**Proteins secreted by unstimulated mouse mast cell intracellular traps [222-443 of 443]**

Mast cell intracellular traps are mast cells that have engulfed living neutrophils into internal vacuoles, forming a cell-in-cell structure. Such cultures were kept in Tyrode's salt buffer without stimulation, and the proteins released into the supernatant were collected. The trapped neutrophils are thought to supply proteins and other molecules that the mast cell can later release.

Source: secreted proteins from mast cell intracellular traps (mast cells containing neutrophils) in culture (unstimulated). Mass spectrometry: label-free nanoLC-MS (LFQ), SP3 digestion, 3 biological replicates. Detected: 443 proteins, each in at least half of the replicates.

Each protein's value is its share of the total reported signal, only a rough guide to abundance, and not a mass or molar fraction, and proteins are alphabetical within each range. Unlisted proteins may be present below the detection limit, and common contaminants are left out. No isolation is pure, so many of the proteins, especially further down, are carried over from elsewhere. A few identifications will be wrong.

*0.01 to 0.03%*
Abracl; Actbl2; Ada; Adgre5; Adpgk; Ahnak2; Akr1c13; Aldh9a1; Anp32b; Anxa2; Arf1/Arf3/Arf2; Atp6v1a; B2m; Banf1; Calu; Casp3; Cct8; Cd177.
Cdc42; Coro1b; Creg1; Csf1; Ctsa; Ctsb; Dbi; Dcps; Dpp3; Dstn; Efcab3; Erp44; Fermt3; Ganab; Gdi1; Glod4; Grn; Gstp1.
H2-D1/H2-L; H2az2/H2az1; H3-5/H3-3a; H3c1; Hcls1; Hk1; Hmgb2; Hnrnpab; Hnrnpc; Hnrnpd; Hnrnpl; Hnrnpu; Hprt1; Ide; Il1rl1; Klhl22; Lamp1; Lnpep.
Man2b2; Mmp9; Mtpn; Mvp; Myl12b/Myl9; Naga; Nagk; Naglu; Nampt; Ncl; Ndrg1; Nqo2; Nucb1; Nutf2; Padi2; Pafah1b1; Papss2; Pcna.
Pdcd6ip; Plbd1; Plek; Ppp1ca; Ppp2ca/Ppp2cb; Ppp2r1a; Prdx5; Prkar1a; Psma2; Psmb2; Psmb3; Psmb6; Psmb7; Ptges3; Ptk2; Ptprc; Pygl; Rack1.
Ranbp1; Rbbp4; Retnlg; Rgs10; Rhoa/Rhoc; Rpl10a; Rpl30; Rpl5; Rpl6; Rplp2; Rps10; Rps13; Rps19; Rps20; Rps25; Rps3a; Rps5; Rps7.
Rps9; Rpsa; Rragc/Rragd; S100a11; Scin; Selenbp2/Selenbp1; Septin2; Septin7; Stip1; Tpm1; Tpm4; Tsn; Twf2; Ube2l3; Vps26a; Vps29; Xdh.

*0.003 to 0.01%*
Acly; Adh5; Alyref/Alyref2; Anp32e; Apeh; Atox1; Atp6v1g1; C1qbp; Cab39; Cct2.
Cct4; Cct6a; Clta; Copb2; Ctsz; Dap; Dars1; Ddx39b/Ddx39a; Dld; Eef1d.
Eloc; Glo1; Gmfb; Gyg1; H2-K1; Hdgf; Hspa9; Idh1; Impa1; Inpp5d.
Lsm8; Manf; Nap1l1; Nherf1; P2rx4; Pdia6; Pgm2; Pitpna; Plbd2; Pmm2.
Prdx3; Psmb9; Psme2; Ptpa; Qdpr; Qsox1; Rab1b; Rab27b; Rab32; Rdx.
Rpl12; Rpl14; Rpl7; Rpl7a; Rplp0; Rps12; Rps15a; Rps16; Sars1; Septin11.
Sgsh; Snrpd2; Snrpd3; Spn; Sptan1; St13; Stk4; Stmn2; Sub1; Syncrip.
Tcp1; Tuba4a; Txndc17; Uap1l1; Ugp2.

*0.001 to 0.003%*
Cd47; Eef1b; Hdhd2; Ipo5; Itgb1; Khdrbs1; Kpnb1; Npl; Pfkm; Plin3; Ppp1r7; Renbp; Rplp1; Rsu1; Snrpg; Sptbn1; Zdbf2.

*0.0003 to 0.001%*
Gba1; Mdp1; Npc1; Uap1; Was.